== Sus scrofa High mobility group AT-hook 1 (HMGA1) ==

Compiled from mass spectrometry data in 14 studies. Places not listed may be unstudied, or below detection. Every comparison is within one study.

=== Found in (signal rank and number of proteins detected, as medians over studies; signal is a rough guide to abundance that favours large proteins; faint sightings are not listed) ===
  pancreatic ductal organoids: rank 150 of 8300 (1 study)
  ileum: rank 120 of 3300 (1 study)
  stomach fundus: rank 140 of 2400 (1 study)
  duodenum: rank 330 of 3500 (1 study)
  jejunum: rank 680 of 3500 (1 study)
  stomach pylorus: rank 730 of 3000 (1 study)
  skeletal muscle: rank 390 of 780 (1 study)
  lung: rank 1200 of 6100 (1 study)
  longissimus dorsi muscle: rank 1200 of 5100 (1 study)
  anterior pituitary cells: rank 1500 of 6400 (1 study)
  cecum: rank 1200 of 3500 (1 study)
  lung: rank 1500 of 4600 (1 study)
  pancreas: rank 1900 of 6900 (1 study)
  airway leukocytes: rank 1200 of 2400 (1 study)
  right ventricle: rank 2000 of 5000 (1 study)
  left atrium: rank 2000 of 5200 (1 study)
  left ventricle: rank 2000 of 5000 (1 study)
  fermented sausage (Sus scrofa with Lactococcus lactis): rank 1300 of 1900 (1 study)
  endometrium: rank 2300 of 5100 (1 study)
  right atrium: rank 2400 of 5200 (1 study)
  cerebral cortex: rank 3000 of 4600 (1 study)
  liver: rank 3400 of 5600 (1 study)
  caudate nucleus: rank 3500 of 5100 (1 study)

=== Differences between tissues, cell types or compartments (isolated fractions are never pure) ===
  jejunum vs proximal colon [gastrointestinal mucus of adult pig]: 1.9× higher (n=3)